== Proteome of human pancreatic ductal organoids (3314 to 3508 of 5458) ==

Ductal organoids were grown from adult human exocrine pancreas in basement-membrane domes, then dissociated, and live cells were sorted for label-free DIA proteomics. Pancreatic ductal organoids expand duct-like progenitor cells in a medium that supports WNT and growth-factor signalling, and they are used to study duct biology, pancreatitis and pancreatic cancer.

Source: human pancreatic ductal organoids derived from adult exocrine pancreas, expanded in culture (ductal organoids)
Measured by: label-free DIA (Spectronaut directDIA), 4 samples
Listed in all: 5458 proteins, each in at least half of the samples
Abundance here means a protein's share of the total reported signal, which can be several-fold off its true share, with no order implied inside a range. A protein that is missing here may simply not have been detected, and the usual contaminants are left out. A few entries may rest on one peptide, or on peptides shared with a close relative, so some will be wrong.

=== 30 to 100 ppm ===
ACOT11 (Acyl-coenzyme A thioesterase 11) [Q8WXI4]
ACSF3 (Malonate--CoA ligase ACSF3, mitochondrial) [Q4G176]
ACY3 (N-acyl-aromatic-L-amino acid amidohydrolase (carboxylate-forming)) [Q96HD9]
ADGRE5 (Adhesion G protein-coupled receptor E5) [P48960]
ALG3 (Dol-P-Man:Man(5)GlcNAc(2)-PP-Dol alpha-1,3-mannosyltransferase) [Q92685]
ANAPC7 (Anaphase-promoting complex subunit 7) [Q9UJX3]
ANPEP (Aminopeptidase N) [P15144]
APIP (Methylthioribulose-1-phosphate dehydratase) [Q96GX9]
ARFGEF2 (Brefeldin A-inhibited guanine nucleotide-exchange protein 2) [Q9Y6D5]
ARSA (Arylsulfatase A) [P15289]
ASCC3 (Activating signal cointegrator 1 complex subunit 3) [Q8N3C0]
ATP11A (Phospholipid-transporting ATPase IH) [P98196]
ATP6V1C1 (V-type proton ATPase subunit C 1) [P21283]
BAG1 (BAG family molecular chaperone regulator 1) [Q99933]
BCL7C (B-cell CLL/lymphoma 7 protein family member C) [Q8WUZ0]
BIN3 (Bridging integrator 3) [Q9NQY0]
CCDC88A (Girdin) [Q3V6T2]
CENPV (Centromere protein V) [Q7Z7K6]
CEP170B (Centrosomal protein of 170 kDa protein B) [Q9Y4F5]
CHMP3 (Charged multivesicular body protein 3) [Q9Y3E7]
CHORDC1 (Cysteine and histidine-rich domain-containing protein 1) [Q9UHD1]
CLASP2 (CLIP-associating protein 2) [O75122]
CLPTM1 (Putative lipid scramblase CLPTM1) [O96005]
CNIH4 (Protein cornichon homolog 4) [Q9P003]
CNOT7 (CCR4-NOT transcription complex subunit 7) [Q9UIV1]
COG2 (Conserved oligomeric Golgi complex subunit 2) [Q14746]
COMMD1 (COMM domain-containing protein 1) [Q8N668]
CRBN (Protein cereblon) [Q96SW2]
CTDSPL (CTD small phosphatase-like protein) [O15194]
CTSC (Dipeptidyl peptidase 1) [P53634]
DAGLB (Diacylglycerol lipase-beta) [Q8NCG7]
DGKA (Diacylglycerol kinase alpha) [P23743]
DHRS11 (Dehydrogenase/reductase SDR family member 11) [Q6UWP2]
DHX37 (Probable ATP-dependent RNA helicase DHX37) [Q8IY37]
DIS3 (Exosome complex exonuclease RRP44) [Q9Y2L1]
DNAJC2 (DnaJ homolog subfamily C member 2) [Q99543]
DOCK6 (Dedicator of cytokinesis protein 6) [Q96HP0]
ERI1 (3'-5' exoribonuclease 1) [Q8IV48]
ERI3 (ERI1 exoribonuclease 3) [O43414]
ERN2 (Serine/threonine-protein kinase/endoribonuclease IRE2) [Q76MJ5]
EXOC6 (Exocyst complex component 6) [Q8TAG9]
EXOSC7 (Exosome complex component RRP42) [Q15024]
F3 (Tissue factor) [P13726]
FAM20B (Glycosaminoglycan xylosylkinase) [O75063]
FAM3A (Protein FAM3A) [P98173]
FBLIM1 (Filamin-binding LIM protein 1) [Q8WUP2]
FGD4 (FYVE, RhoGEF and PH domain-containing protein 4) [Q96M96]
FUT9 (4-galactosyl-N-acetylglucosaminide 3-alpha-L-fucosyltransferase 9) [Q9Y231]
FYCO1 (FYVE and coiled-coil domain-containing protein 1) [Q9BQS8]
GFM2 (Ribosome-releasing factor 2, mitochondrial) [Q969S9]
GNAQ (Guanine nucleotide-binding protein G(q) subunit alpha) [P50148]
GOLM2 (Protein GOLM2) [Q6P4E1]
GOPC (Golgi-associated PDZ and coiled-coil motif-containing protein) [Q9HD26]
HAT1 (Histone acetyltransferase type B catalytic subunit) [O14929]
HECTD1 (E3 ubiquitin-protein ligase HECTD1) [Q9ULT8]
HKDC1 (Hexokinase HKDC1) [Q2TB90]
HNF4A (Hepatocyte nuclear factor 4-alpha) [P41235]
HSD17B7 (3-keto-steroid reductase/17-beta-hydroxysteroid dehydrogenase 7) [P56937]
IK (Protein Red) [Q13123]
IKBIP (Inhibitor of nuclear factor kappa-B kinase-interacting protein) [Q70UQ0]
INTS3 (Integrator complex subunit 3) [Q68E01]
KIAA2013 (Uncharacterized protein KIAA2013) [Q8IYS2]
KPNA4 (Importin subunit alpha-3) [O00629]
LAMB3 (Laminin subunit beta-3) [Q13751]
LAMTOR4 (Ragulator complex protein LAMTOR4) [Q0VGL1]
LCLAT1 (Lysocardiolipin acyltransferase 1) [Q6UWP7]
LDAF1 (Lipid droplet assembly factor 1) [Q96B96]
LHPP (Phospholysine phosphohistidine inorganic pyrophosphate phosphatase) [Q9H008]
LRRC1 (Leucine-rich repeat-containing protein 1) [Q9BTT6]
LYN (Tyrosine-protein kinase Lyn) [P07948]
MDM1 (Nuclear protein MDM1) [Q8TC05]
METTL17 (Ribosome assembly protein METTL17, mitochondrial) [Q9H7H0]
MFF (Mitochondrial fission factor) [Q9GZY8]
MINK1 (Misshapen-like kinase 1) [Q8N4C8]
MLST8 (Target of rapamycin complex subunit LST8) [Q9BVC4]
MMP24OS (Protein MMP24OS) [A0A0U1RRL7]
MPV17 (Mitochondrial inner membrane protein Mpv17) [P39210]
MRPS21 (Small ribosomal subunit protein bS21m) [P82921]
MSI2 (RNA-binding protein Musashi homolog 2) [Q96DH6]
MSTO1 (Protein misato homolog 1) [Q9BUK6]
MTOR (Serine/threonine-protein kinase mTOR) [P42345]
MYADM (Myeloid-associated differentiation marker) [Q96S97]
NCKIPSD (NCK-interacting protein with SH3 domain) [Q9NZQ3]
NDUFAF1 (Complex I intermediate-associated protein 30, mitochondrial) [Q9Y375]
NECTIN2 (Nectin-2) [Q92692]
NELFCD (Negative elongation factor C/D) [Q8IXH7]
NFS1 (Cysteine desulfurase) [Q9Y697]
NOL11 (Nucleolar protein 11) [Q9H8H0]
NRDC (Nardilysin) [O43847]
NUDT12 (NAD-capped RNA hydrolase NUDT12) [Q9BQG2]
NUDT3 (Diphosphoinositol polyphosphate phosphohydrolase 1) [O95989]
NUP107 (Nuclear pore complex protein Nup107) [P57740]
NUP43 (Nucleoporin Nup43) [Q8NFH3]
OGT (UDP-N-acetylglucosamine--peptide N-acetylglucosaminyltransferase 110 kDa subunit) [O15294]
OPA3 (Optic atrophy 3 protein) [Q9H6K4]
OSGEP (tRNA N6-adenosine threonylcarbamoyltransferase) [Q9NPF4]
OTC (Ornithine transcarbamylase, mitochondrial) [P00480]
PCMTD1 (Protein-L-isoaspartate O-methyltransferase domain-containing protein 1) [Q96MG8]
PDLIM7 (PDZ and LIM domain protein 7) [Q9NR12]
PHC2 (Polyhomeotic-like protein 2) [Q8IXK0]
PHKA2 (Phosphorylase b kinase regulatory subunit alpha, liver isoform) [P46019]
PIK3C3 (Phosphatidylinositol 3-kinase catalytic subunit type 3) [Q8NEB9]
PIK3R2 (Phosphatidylinositol 3-kinase regulatory subunit beta) [O00459]
PIP4P1 (Type 1 phosphatidylinositol 4,5-bisphosphate 4-phosphatase) [Q86T03]
PLPP2 (Phospholipid phosphatase 2) [O43688]
POLD3 (DNA polymerase delta subunit 3) [Q15054]
POLDIP3 (Polymerase delta-interacting protein 3) [Q9BY77]
POLR2L (DNA-directed RNA polymerases I, II, and III subunit RPABC5) [P62875]
PPFIBP1 (Liprin-beta-1) [Q86W92]
PPIG (Peptidyl-prolyl cis-trans isomerase G) [Q13427]
PPP4R1 (Serine/threonine-protein phosphatase 4 regulatory subunit 1) [Q8TF05]
PPP4R2 (Serine/threonine-protein phosphatase 4 regulatory subunit 2) [Q9NY27]
PPP6R1 (Serine/threonine-protein phosphatase 6 regulatory subunit 1) [Q9UPN7]
PQBP1 (Polyglutamine-binding protein 1) [O60828]
PRKAA1 (5'-AMP-activated protein kinase catalytic subunit alpha-1) [Q13131]
PRKCA (Protein kinase C alpha type) [P17252]
PRKCI (Protein kinase C iota type) [P41743]
PRORP (Mitochondrial ribonuclease P catalytic subunit) [O15091]
PSMG4 (Proteasome assembly chaperone 4) [Q5JS54]
PTK7 (Inactive tyrosine-protein kinase 7) [Q13308]
PTPRF (Receptor-type tyrosine-protein phosphatase F) [P10586]
PUM1 (Pumilio homolog 1) [Q14671]
RAB32 (Ras-related protein Rab-32) [Q13637]
RABGGTB (Geranylgeranyl transferase type-2 subunit beta) [P53611]
RABL3 (Rab-like protein 3) [Q5HYI8]
RALGAPA2 (Ral GTPase-activating protein subunit alpha-2) [Q2PPJ7]
RBM15 (RNA-binding protein 15) [Q96T37]
RBM42 (RNA-binding protein 42) [Q9BTD8]
RCOR1 (REST corepressor 1) [Q9UKL0]
RDH10 (Retinol dehydrogenase 10) [Q8IZV5]
RDH14 (Retinol dehydrogenase 14) [Q9HBH5]
REEP4 (Receptor expression-enhancing protein 4) [Q9H6H4]
RFT1 (Man(5)GlcNAc(2)-PP-dolichol translocation protein RFT1) [Q96AA3]
RMND1 (Required for meiotic nuclear division protein 1 homolog) [Q9NWS8]
RPF1 (Ribosome production factor 1) [Q9H9Y2]
RPL26 (Large ribosomal subunit protein uL24) [P61254]
RPS19BP1 (Active regulator of SIRT1) [Q86WX3]
SAFB2 (Scaffold attachment factor B2) [Q14151]
SCFD2 (Sec1 family domain-containing protein 2) [Q8WU76]
SEL1L (Protein sel-1 homolog 1) [Q9UBV2]
SELENOS (Selenoprotein S) [Q9BQE4]
SEMA4B (Semaphorin-4B) [Q9NPR2]
SERPINH1 (Serpin H1) [P50454]
SETD3 (Actin-histidine N-methyltransferase) [Q86TU7]
SH3BGRL3 (SH3 domain-binding glutamic acid-rich-like protein 3) [Q9H299]
SLC25A15 (Mitochondrial ornithine transporter 1) [Q9Y619]
SLC30A9 (Proton-coupled zinc antiporter SLC30A9, mitochondrial) [Q6PML9]
SLC38A10 (Solute carrier family 38 member 10) [Q9HBR0]
SMAD4 (Mothers against decapentaplegic homolog 4) [Q13485]
SMAP2 (Stromal membrane-associated protein 2) [Q8WU79]
SNRNP27 (U4/U6.U5 small nuclear ribonucleoprotein 27 kDa protein) [Q8WVK2]
SP100 (Nuclear autoantigen Sp-100) [P23497]
SPRYD7 (SPRY domain-containing protein 7) [Q5W111]
SPTBN2 (Spectrin beta chain, non-erythrocytic 2) [O15020]
SRD5A3 (Polyprenal reductase) [Q9H8P0]
SREK1 (Splicing regulatory glutamine/lysine-rich protein 1) [Q8WXA9]
STAT6 (Signal transducer and activator of transcription 6) [P42226]
STBD1 (Starch-binding domain-containing protein 1) [O95210]
STRN (Striatin) [O43815]
STRN3 (Striatin-3) [Q13033]
STX3 (Syntaxin-3) [Q13277]
SUMO2 (Small ubiquitin-related modifier 2) [P61956]
SYTL4 (Synaptotagmin-like protein 4) [Q96C24]
TAOK3 (Serine/threonine-protein kinase TAO3) [Q9H2K8]
TAS2R14 (Taste receptor type 2 member 14) [Q9NYV8]
TAX1BP1 (Tax1-binding protein 1) [Q86VP1]
TBC1D5 (TBC1 domain family member 5) [Q92609]
TIMM9 (Mitochondrial import inner membrane translocase subunit Tim9) [Q9Y5J7]
TMEM87B (Transmembrane protein 87B) [Q96K49]
TNPO3 (Transportin-3) [Q9Y5L0]
TOM1L2 (TOM1-like protein 2) [Q6ZVM7]
TOMM34 (Mitochondrial import receptor subunit TOM34) [Q15785]
TRA2A (Transformer-2 protein homolog alpha) [Q13595]
TRIM32 (E3 ubiquitin-protein ligase TRIM32) [Q13049]
TTC39A (Tetratricopeptide repeat protein 39A) [Q5SRH9]
TXNL4A (Thioredoxin-like protein 4A) [P83876]
UBAC1 (Ubiquitin-associated domain-containing protein 1) [Q9BSL1]
UBE2R2 (Ubiquitin-conjugating enzyme E2 R2) [Q712K3]
UBE4A (Ubiquitin conjugation factor E4 A) [Q14139]
UBLCP1 (Ubiquitin-like domain-containing CTD phosphatase 1) [Q8WVY7]
UBQLN2 (Ubiquilin-2) [Q9UHD9]
UTP6 (U3 small nucleolar RNA-associated protein 6 homolog) [Q9NYH9]
VAC14 (Protein VAC14 homolog) [Q08AM6]
VKORC1 (Vitamin K epoxide reductase complex subunit 1) [Q9BQB6]
VPS37B (Vacuolar protein sorting-associated protein 37B) [Q9H9H4]
WDR4 (tRNA (guanine-N(7)-)-methyltransferase non-catalytic subunit WDR4) [P57081]
XIAP (E3 ubiquitin-protein ligase XIAP) [P98170]
XRCC1 (DNA repair protein XRCC1) [P18887]
YAP1 (Transcriptional coactivator YAP1) [P46937]
YY1 (Transcriptional repressor protein YY1) [P25490]
ZBTB8OS (Protein archease) [Q8IWT0]
ZC3H14 (Zinc finger CCCH domain-containing protein 14) [Q6PJT7]
ZFP91 (E3 ubiquitin-protein ligase ZFP91) [Q96JP5]
ZNF300 (Zinc finger protein 300) [Q96RE9]
ZW10 (Centromere/kinetochore protein zw10 homolog) [O43264]